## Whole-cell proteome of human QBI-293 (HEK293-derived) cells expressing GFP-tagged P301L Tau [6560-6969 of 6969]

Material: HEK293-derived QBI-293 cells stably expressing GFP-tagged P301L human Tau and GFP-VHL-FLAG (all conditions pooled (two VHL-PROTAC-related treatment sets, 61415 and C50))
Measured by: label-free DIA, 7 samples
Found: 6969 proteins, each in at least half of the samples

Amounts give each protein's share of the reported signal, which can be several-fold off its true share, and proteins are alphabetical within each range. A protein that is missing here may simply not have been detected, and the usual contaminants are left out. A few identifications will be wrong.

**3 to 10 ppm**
symbol	description
ABRACL	Costars family protein ABRACL
AHR	Aryl hydrocarbon receptor
AKIRIN2	Akirin-2
AKTIP	AKT-interacting protein
ARHGAP27	Rho GTPase-activating protein 27
ARHGAP44	Rho GTPase-activating protein 44
ARHGEF26	Rho guanine nucleotide exchange factor 26
ARHGEF28	Rho guanine nucleotide exchange factor 28
ARID5B	AT-rich interactive domain-containing protein 5B
ARL13B	ADP-ribosylation factor-like protein 13B
ATAD2B	ATPase family AAA domain-containing protein 2B
ATF6	Cyclic AMP-dependent transcription factor ATF-6 alpha
ATF6B	Cyclic AMP-dependent transcription factor ATF-6 beta
ATG4C	Cysteine protease ATG4C
ATP7A	Copper-transporting ATPase 1
B4GALT1	Beta-1,4-galactosyltransferase 1
BCAP29	B-cell receptor-associated protein 29
BCORL1	BCL-6 corepressor-like protein 1
BRAF	Serine/threonine-protein kinase B-raf
C2orf69	Mitochondrial protein C2orf69
CAAP1	Caspase activity and apoptosis inhibitor 1
CDPF1	Cysteine-rich DPF motif domain-containing protein 1
CFAP410	Cilia- and flagella-associated protein 410
CLEC16A	Protein CLEC16A
CLIP2	CAP-Gly domain-containing linker protein 2
CLK4	Dual specificity protein kinase CLK4
CLMN	Calmin
CNTNAP3	Contactin-associated protein-like 3
CPEB4	Cytoplasmic polyadenylation element-binding protein 4
CPNE7	Copine-7
CRYL1	Lambda-crystallin homolog
CTF1	Cardiotrophin-1
CYB5D2	Neuferricin
CYTH3	Cytohesin-3
DAPK1	Death-associated protein kinase 1
DENND1A	DENN domain-containing protein 1A
DGKE	Diacylglycerol kinase epsilon
DNAJB6	DnaJ homolog subfamily B member 6
DOP1A	Protein DOP1A
EVI5L	EVI5-like protein
EZH1	Histone-lysine N-methyltransferase EZH1
FAAP20	Fanconi anemia core complex-associated protein 20
FAM83B	Protein FAM83B
FBXL8	F-box/LRR-repeat protein 8
FBXW8	F-box/WD repeat-containing protein 8
FMC1	Protein FMC1 homolog
FUT8	Alpha-(1,6)-fucosyltransferase
GDPGP1	GDP-D-glucose phosphorylase 1
GET1	Guided entry of tail-anchored proteins factor 1
GOLGA1	Golgin subfamily A member 1
HACD2	Very-long-chain (3R)-3-hydroxyacyl-CoA dehydratase 2
HEBP2	Heme-binding protein 2
HERPUD2	Homocysteine-responsive endoplasmic reticulum-resident ubiquitin-like domain member 2 protein
HLA-E	HLA class I histocompatibility antigen, alpha chain E
IFRD1	Interferon-related developmental regulator 1
INPP5E	Phosphatidylinositol polyphosphate 5-phosphatase type IV
IREB2	Iron-responsive element-binding protein 2
ISL2	Insulin gene enhancer protein ISL-2
KANSL1	KAT8 regulatory NSL complex subunit 1
KANSL3	KAT8 regulatory NSL complex subunit 3
KLHDC3	Kelch domain-containing protein 3
KMT2C	Histone-lysine N-methyltransferase 2C
KPTN	KICSTOR complex protein kaptin
LIMK2	LIM domain kinase 2
LOXL1	Lysyl oxidase homolog 1
LOXL2	Lysyl oxidase homolog 2
LRRC14	Leucine-rich repeat-containing protein 14
MBOAT2	Membrane-bound glycerophospholipid O-acyltransferase 2
MED26	Mediator of RNA polymerase II transcription subunit 26
MED30	Mediator of RNA polymerase II transcription subunit 30
MEGF8	Multiple epidermal growth factor-like domains protein 8
MEGF9	Multiple epidermal growth factor-like domains protein 9
MEX3C	RNA-binding E3 ubiquitin-protein ligase MEX3C
MFAP2	Microfibrillar-associated protein 2
MPHOSPH9	M-phase phosphoprotein 9
MT2A	Metallothionein-2
MTO1	5-taurinomethyluridine-[tRNA] synthase subunit MTO1, mitochondrial
MYH11/MYH14	Myosin-11
NAPB	Beta-soluble NSF attachment protein
NGEF	Ephexin-1
NPRL2	GATOR1 complex protein NPRL2
NUS1	Dehydrodolichyl diphosphate synthase complex subunit NUS1
PCGF1	Polycomb group RING finger protein 1
PHACTR2	Phosphatase and actin regulator 2
PHYKPL	5-phosphohydroxy-L-lysine phospho-lyase
PIK3AP1	Phosphoinositide 3-kinase adapter protein 1
PLEKHG3	Pleckstrin homology domain-containing family G member 3
PLXNA2	Plexin-A2
PLXND1	Plexin-D1
POGK	Pogo transposable element with KRAB domain
POLG2	DNA polymerase subunit gamma-2
PPM1D	Protein phosphatase 1D
PRDM2	PR domain zinc finger protein 2
PTK2B	Protein-tyrosine kinase 2-beta
PTPN3	Tyrosine-protein phosphatase non-receptor type 3
PTTG1	Securin
RBM20	RNA-binding protein 20
RBMXL1	RNA binding motif protein, X-linked-like-1
RFTN1	Raftlin
RHOBTB3	Rho-related BTB domain-containing protein 3
RIMS4	Regulating synaptic membrane exocytosis protein 4
RND3	Rho-related GTP-binding protein RhoE
RNF34	E3 ubiquitin-protein ligase RNF34
RP9	Retinitis pigmentosa 9 protein
RPS6KC1	Ribosomal protein S6 kinase delta-1
SALL3	Sal-like protein 3
SCLT1	Sodium channel and clathrin linker 1
SENP5	Sentrin-specific protease 5
SESTD1	SEC14 domain and spectrin repeat-containing protein 1
SIK3	Serine/threonine-protein kinase SIK3
SLC25A36	Solute carrier family 25 member 36
SLFN5	Schlafen family member 5
SMPD1	Sphingomyelin phosphodiesterase
SNAPC1	snRNA-activating protein complex subunit 1
SOWAHC	Ankyrin repeat domain-containing protein SOWAHC
SP110	Sp110 nuclear body protein
SPTB	Spectrin beta chain, erythrocytic
TADA1	Transcriptional adapter 1
TAF3	Transcription initiation factor TFIID subunit 3
TBCK	TBC domain-containing protein kinase-like protein
TCEA2	Transcription elongation factor A protein 2
TECPR1	Tectonin beta-propeller repeat-containing protein 1
TMEM38B	Trimeric intracellular cation channel type B
TMEM9B	Transmembrane protein 9B
TMPPE	Transmembrane protein with metallophosphoesterase domain
TNRC6C	Trinucleotide repeat-containing gene 6C protein
TRAF4	TNF receptor-associated factor 4
TRAPPC10	Trafficking protein particle complex subunit 10
TRMT61B	tRNA (adenine(58)-N(1))-methyltransferase, mitochondrial
TRO	Trophinin
UBASH3B	Ubiquitin-associated and SH3 domain-containing protein B
UBE2D2	Ubiquitin-conjugating enzyme E2 D2
UBE2R2	Ubiquitin-conjugating enzyme E2 R2
UBN2	Ubinuclein-2
UBXN2B	UBX domain-containing protein 2B
UBXN8	UBX domain-containing protein 8
VANGL2	Vang-like protein 2
VEZT	Vezatin
WDFY3	WD repeat and FYVE domain-containing protein 3
YIF1A	Protein YIF1A
YIPF1	Protein YIPF1
YTHDF1	YTH domain-containing family protein 1
ZC2HC1A	Zinc finger C2HC domain-containing protein 1A
ZDHHC6	Palmitoyltransferase ZDHHC6
ZEB1	Zinc finger E-box-binding homeobox 1
ZNF121	Zinc finger protein 121
ZNF664	Zinc finger protein 664
ZNF667	Zinc finger protein 667
ZSCAN26	Zinc finger and SCAN domain-containing protein 26
ZXDC	Zinc finger protein ZXDC

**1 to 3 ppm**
gene	protein_name
AASDH	Beta-alanine-activating enzyme
ACP6	Lysophosphatidic acid phosphatase type 6
AGFG2	Arf-GAP domain and FG repeat-containing protein 2
AIRIM	AFG2-interacting ribosome maturation factor
AMER1	APC membrane recruitment protein 1
ANKRD44	Serine/threonine-protein phosphatase 6 regulatory ankyrin repeat subunit B
APBA2	Amyloid-beta A4 precursor protein-binding family A member 2
ARHGEF10	Rho guanine nucleotide exchange factor 10
ARMC5	Armadillo repeat-containing protein 5
ARMC7	Armadillo repeat-containing protein 7
ASAP2	Arf-GAP with SH3 domain, ANK repeat and PH domain-containing protein 2
ASTE1	Single-strand DNA endonuclease ASTE1
ATP11A	Phospholipid-transporting ATPase IH
ATP5MJ	ATP synthase F(0) complex subunit j, mitochondrial
ATP8A1	Phospholipid-transporting ATPase IA
ATXN1L	Ataxin-1-like
ATXN7L3	Ataxin-7-like protein 3
AUTS2	Autism susceptibility gene 2 protein
B3GNTL1	Queuosine-tRNA galactosyltransferase
BACH1	Transcription regulator protein BACH1
BCL11A	BCL11 transcription factor A
BCL2L2	Bcl-2-like protein 2
BLZF1	Golgin-45
BNIP2	BCL2/adenovirus E1B 19 kDa protein-interacting protein 2
BRWD1	Bromodomain and WD repeat-containing protein 1
C16orf87	UPF0547 protein C16orf87
CACHD1	VWFA and cache domain-containing protein 1
CAMKMT	Calmodulin-lysine N-methyltransferase
CASZ1	Zinc finger protein castor homolog 1
CBFA2T2	Protein CBFA2T2
CCNT2	Cyclin-T2
CD302	CD302 antigen
CDC25B	M-phase inducer phosphatase 2
CDCA7	Cell division cycle-associated protein 7
CENPN	Centromere protein N
CHFR	E3 ubiquitin-protein ligase CHFR
CLCN6	H(+)/Cl(-) exchange transporter 6
CNTN1	Contactin-1
COLEC12	Collectin-12
CSNK1G1	Casein kinase I isoform gamma-1
CXCL16	C-X-C motif chemokine 16
DAB2IP	Disabled homolog 2-interacting protein
DENND2B	DENN domain-containing protein 2B
DMXL2	DmX-like protein 2
DNAJA4	DnaJ homolog subfamily A member 4
DSC2	Desmocollin-2
DUS4L	tRNA-dihydrouridine(20a/20b) synthase [NAD(P)+]-like
E2F8	Transcription factor E2F8
EEF2KMT	Protein-lysine N-methyltransferase EEF2KMT
EFEMP1	EGF-containing fibulin-like extracellular matrix protein 1
EFNB3	Ephrin-B3
ELP5	Elongator complex protein 5
ENKD1	Enkurin domain-containing protein 1
EPHB3	Ephrin type-B receptor 3
EVL	Ena/VASP-like protein
F2R	Proteinase-activated receptor 1
FANCL	E3 ubiquitin-protein ligase FANCL
FAT1	Protocadherin Fat 1
FBH1	F-box DNA helicase 1
FBXO6	F-box only protein 6
FCGRT	IgG receptor FcRn large subunit p51
FCHSD2	F-BAR and double SH3 domains protein 2
FERRY3	Ferry endosomal RAB5 effector complex subunit 3
FGFR1	Fibroblast growth factor receptor 1
FGFR1OP2	FGFR1 oncogene partner 2
FOXJ3	Forkhead box protein J3
FRS2	Fibroblast growth factor receptor substrate 2
FZD3	Frizzled-3
GAB1	GRB2-associated-binding protein 1
GABARAPL2	Gamma-aminobutyric acid receptor-associated protein-like 2
GAS1	Growth arrest-specific protein 1
GFRA1	GDNF family receptor alpha-1
GORAB	RAB6-interacting golgin
GZF1	GDNF-inducible zinc finger protein 1
HACE1	E3 ubiquitin-protein ligase HACE1
HEXIM2	Protein HEXIM2
HIGD1A	HIG1 domain family member 1A, mitochondrial
HMGCR	3-hydroxy-3-methylglutaryl-coenzyme A reductase
IFT80	Intraflagellar transport protein 80 homolog
ING1	Inhibitor of growth protein 1
INPP5K	Inositol polyphosphate 5-phosphatase K
KBTBD7	Kelch repeat and BTB domain-containing protein 7
KCTD10	BTB/POZ domain-containing adapter for CUL3-mediated RhoA degradation protein 3
KHDC4	KH homology domain-containing protein 4
KMT5B	Histone-lysine N-methyltransferase KMT5B
KNL1	Outer kinetochore KNL1 complex subunit KNL1
LARP6	La-related protein 6
LIMCH1	LIM and calponin homology domains-containing protein 1
LMTK2	Serine/threonine-protein kinase LMTK2
LSM10	U7 snRNA-associated Sm-like protein LSm10
LTBP1	Latent-transforming growth factor beta-binding protein 1
MACIR	Macrophage immunometabolism regulator
MAST2	Microtubule-associated serine/threonine-protein kinase 2
MBP	Myelin basic protein
MBTD1	MBT domain-containing protein 1
MCOLN1	Mucolipin-1
METTL18	Histidine protein methyltransferase 1 homolog
MIB2	E3 ubiquitin-protein ligase MIB2
MID2	Probable E3 ubiquitin-protein ligase MID2
MINDY2	Ubiquitin carboxyl-terminal hydrolase MINDY-2
MON1B	Vacuolar fusion protein MON1 homolog B
MRPL36	Large ribosomal subunit protein bL36m
MSL2	E3 ubiquitin-protein ligase MSL2
MTBP	Mdm2-binding protein
MTCL1	Microtubule cross-linking factor 1
MTG2	Mitochondrial ribosome-associated GTPase 2
MUS81	Structure-specific endonuclease subunit MUS81
MYBL2	Myb-related protein B
MYC	Myc proto-oncogene protein
MYSM1	Deubiquitinase MYSM1
NBEAL2	Neurobeachin-like protein 2
NEO1	Neogenin
NEXN	Nexilin
NFIA	Nuclear factor 1 A-type
NFIX	Nuclear factor 1 X-type
NFKBIL1	NF-kappa-B inhibitor-like protein 1
NHSL1	NHS-like protein 1
NIN	Ninein
NKIRAS1	NF-kappa-B inhibitor-interacting Ras-like protein 1
NMI	N-myc-interactor
NOS1AP	Carboxyl-terminal PDZ ligand of neuronal nitric oxide synthase protein
NPAT	Protein NPAT
NR2C2AP	Nuclear receptor 2C2-associated protein
OGFRL1	Opioid growth factor receptor-like protein 1
PABIR2	PABIR family member 2
PARD6G	Partitioning defective 6 homolog gamma
PCGF3	Polycomb group RING finger protein 3
PCGF5	Polycomb group RING finger protein 5
PCMTD2	Protein-L-isoaspartate O-methyltransferase domain-containing protein 2
PDE10A	cAMP and cAMP-inhibited cGMP 3',5'-cyclic phosphodiesterase 10A
PDZD11	PDZ domain-containing protein 11
PEAK1	Inactive tyrosine-protein kinase PEAK1
PEX13	Peroxisomal membrane protein PEX13
PGM5	Phosphoglucomutase-like protein 5
PHETA1	Sesquipedalian-1
PIP4P2	Type 2 phosphatidylinositol 4,5-bisphosphate 4-phosphatase
PITPNM1	Membrane-associated phosphatidylinositol transfer protein 1
PKD2	Polycystin-2
PLCB1	1-phosphatidylinositol 4,5-bisphosphate phosphodiesterase beta-1
PLEKHG4	Puratrophin-1
PLEKHH3	Pleckstrin homology domain-containing family H member 3
PMAIP1	Phorbol-12-myristate-13-acetate-induced protein 1
POLK	DNA polymerase kappa
POLQ	DNA polymerase theta
POMT1	Protein O-mannosyl-transferase 1
PPFIBP2	Liprin-beta-2
PPP2R3A	Serine/threonine-protein phosphatase 2A regulatory subunit B'' subunit alpha
PRDM15	PR domain zinc finger protein 15
PRKG1	cGMP-dependent protein kinase 1
PUS3	tRNA pseudouridine(38/39) synthase
PWWP3A	PWWP domain-containing DNA repair factor 3A
RAB27A	Ras-related protein Rab-27A
RAD17	Cell cycle checkpoint protein RAD17
RASA2	Ras GTPase-activating protein 2
RBL1	Retinoblastoma-like protein 1
RFXANK	DNA-binding protein RFXANK
RFXAP	Regulatory factor X-associated protein
RIC1	Guanine nucleotide exchange factor subunit RIC1
RNASEL	2-5A-dependent ribonuclease
RNF13	E3 ubiquitin-protein ligase RNF13
RNF170	E3 ubiquitin-protein ligase RNF170
RSPRY1	RING finger and SPRY domain-containing protein 1
RTL6	Retrotransposon Gag-like protein 6
RTN4R	Reticulon-4 receptor
RUFY2	RUN and FYVE domain-containing protein 2
RWDD2B	RWD domain-containing protein 2B
S100PBP	S100P-binding protein
SAMD9	Sterile alpha motif domain-containing protein 9
SATB2	DNA-binding protein SATB2
SCAP	Sterol regulatory element-binding protein cleavage-activating protein
SELENOS	Selenoprotein S
SEMA4C	Semaphorin-4C
SERINC5	Serine incorporator 5
SFXN5	Sideroflexin-5
SH2B1	SH2B adapter protein 1
SIPA1L1	Signal-induced proliferation-associated 1-like protein 1
SLC12A6	Solute carrier family 12 member 6
SLC15A4	Solute carrier family 15 member 4
SLC5A3	Sodium/myo-inositol cotransporter
SLC9A1	Sodium/hydrogen exchanger 1
SNX16	Sorting nexin-16
SNX21	Sorting nexin-21
SNX29	Sorting nexin-29
SNX33	Sorting nexin-33
SORBS1	Sorbin and SH3 domain-containing protein 1
SORL1	Sortilin-related receptor
SPG11	Spatacsin
SPHK2	Sphingosine kinase 2
SPICE1	Spindle and centriole-associated protein 1
SPIRE2	Protein spire homolog 2
SPRY1	Protein sprouty homolog 1
STK17B	Serine/threonine-protein kinase 17B
STK35	Serine/threonine-protein kinase 35
STXBP5	Syntaxin-binding protein 5
SYNJ1	Synaptojanin-1
SYNM	Synemin
SZT2	KICSTOR complex protein SZT2
TAF12	Transcription initiation factor TFIID subunit 12
TBKBP1	TANK-binding kinase 1-binding protein 1
TENT4A	Terminal nucleotidyltransferase 4A
TESC	Calcineurin B homologous protein 3
TEX2	Testis-expressed protein 2
TFDP2	Transcription factor Dp-2
TIAM1	Rho guanine nucleotide exchange factor TIAM1
TIMP2	Metalloproteinase inhibitor 2
TLE4	Transducin-like enhancer protein 4
TMEM132A	Transmembrane protein 132A
TNFRSF10A	Tumor necrosis factor receptor superfamily member 10A
TNFRSF10B	Tumor necrosis factor receptor superfamily member 10B
TNK1	Non-receptor tyrosine-protein kinase TNK1
TNK2	Activated CDC42 kinase 1
TOB2	Protein Tob2
TOMM40L	Mitochondrial import receptor subunit TOM40B
TRAM2	Translocating chain-associated membrane protein 2
TRIM23	E3 ubiquitin-protein ligase TRIM23
TRMT13	tRNA:m(4)X modification enzyme TRM13 homolog
TRMT44	Probable tRNA (uracil-O(2)-)-methyltransferase
TSEN2	tRNA-splicing endonuclease subunit Sen2
TSPAN14	Tetraspanin-14
UBOX5	RING finger protein 37
USP43	Ubiquitin carboxyl-terminal hydrolase 43
VPS13B	Intermembrane lipid transfer protein VPS13B
VPS54	Vacuolar protein sorting-associated protein 54
WDR19	WD repeat-containing protein 19
WDR20	WD repeat-containing protein 20
WDR35	WD repeat-containing protein 35
WIPF3	WAS/WASL-interacting protein family member 3
WWOX	WW domain-containing oxidoreductase
WWTR1	WW domain-containing transcription regulator protein 1
ZBTB2	Zinc finger and BTB domain-containing protein 2
ZC3H3	Zinc finger CCCH domain-containing protein 3
ZFAND3	AN1-type zinc finger protein 3
ZFHX4	Zinc finger homeobox protein 4
ZFP62	Zinc finger protein 62 homolog
ZKSCAN1	Zinc finger protein with KRAB and SCAN domains 1
ZNF106	Zinc finger protein 106
ZNF174	Zinc finger protein 174
ZNF277	Zinc finger protein 277
ZNF358	Zinc finger protein 358
ZNF507	Zinc finger protein 507
ZNF516	Zinc finger protein 516
ZNF581	Zinc finger protein 581
ZNF594	Zinc finger protein 594
ZNF652	Zinc finger protein 652
ZNF696	Zinc finger protein 696
ZNF829/ZNF383	Zinc finger protein 829

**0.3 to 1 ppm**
gene_name	name
ATL1	Atlastin-1
C18orf32	UPF0729 protein C18orf32
CRACD	Capping protein-inhibiting regulator of actin dynamics
DONSON	Protein downstream neighbor of Son
EXOG	Nuclease EXOG, mitochondrial
FIG4	Polyphosphoinositide phosphatase
FOXP2	Forkhead box protein P2
FXYD5	FXYD domain-containing ion transport regulator 5
GSTM1/GSTM4	Glutathione S-transferase Mu 1
SLX4	Structure-specific endonuclease subunit SLX4
SPATA2	Spermatogenesis-associated protein 2
ZBTB24	Zinc finger and BTB domain-containing protein 24
ZHX2	Zinc fingers and homeoboxes protein 2
ZNF688	Zinc finger protein 688